# HLA-DQA2 HLA class II histocompatibility antigen, DQ alpha 2 chain, Homo sapiens

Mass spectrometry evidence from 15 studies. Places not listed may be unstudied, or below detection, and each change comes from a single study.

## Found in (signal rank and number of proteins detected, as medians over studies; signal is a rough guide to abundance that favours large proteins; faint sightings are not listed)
* CD8+ CAR-T cells  rank 1000 of 6400 (1 study)
* endometrium  rank 1000 of 4000 (1 study)
* mobilized peripheral blood CD34+ cells  rank 1600 of 8300 (1 study)
* urinary bladder  rank 1000 of 3100 (2 studies, 820 to 1200)
* leukemic stem/progenitor cells  rank 1900 of 7800 (1 study)
* SeAx cells  rank 1300 of 3500 (1 study)
* pancreatic tumor  rank 2500 of 7600 (1 study)
* appendix  rank 1400 of 2000 (1 study)
* lymphoma cell lines  rank 3000 of 9100 (1 study)
* adrenal gland  rank 2000 of 3600 (1 study)
* colon mucosa  rank 3400 of 4900 (1 study)
* astrocytes (Homo sapiens with Human immunodeficiency virus 1 with Severe acute respiratory syndrome coronavirus 2)  rank 3800 of 5600 (1 study)

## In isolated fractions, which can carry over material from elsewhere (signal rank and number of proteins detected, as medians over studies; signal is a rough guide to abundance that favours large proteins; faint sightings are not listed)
* EBV B lymphoblastoid cells, cell surface  rank 170 of 2700 (1 study)
* BJAB cells, cell surface  rank 110 of 940 (1 study)

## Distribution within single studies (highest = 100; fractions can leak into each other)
* EBV B lymphoblastoid cells cell surface 100

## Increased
* SARS-CoV-2 infection vs mock — primary human brain astrocytes cultured from healthy cortical tissue — 4.6x (n=3)
* HIV-1 and SARS-CoV-2 co-infection vs mock — primary human brain astrocytes cultured from healthy cortical tissue — 7.1x (n=3)
* 24 h after BCR stimulation vs before stimulation — primary chronic lymphocytic leukemia B cells from peripheral blood of patients, cultured ex vivo — 3x (n=6)
* 96 h after BCR stimulation vs before stimulation — primary chronic lymphocytic leukemia B cells from peripheral blood of patients, cultured ex vivo — 3.5x (n=6)
* M1-like polarization (IFN-gamma + LPS) vs M0 macrophages — PMA-differentiated human THP-1 macrophages — quantified only in M1 (n=3)

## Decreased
* M2c (M-CSF, then IL-10) vs M1 (GM-CSF, then LPS and IFN-γ) — primary human monocyte-derived macrophages differentiated in vitro from blood CD14+ monocytes — 3.2x (n=4)
* fucoidan (50 µg/ml) vs no fucoidan, both M1-like polarized — PMA-differentiated human THP-1 macrophages — 1.9x (n=3)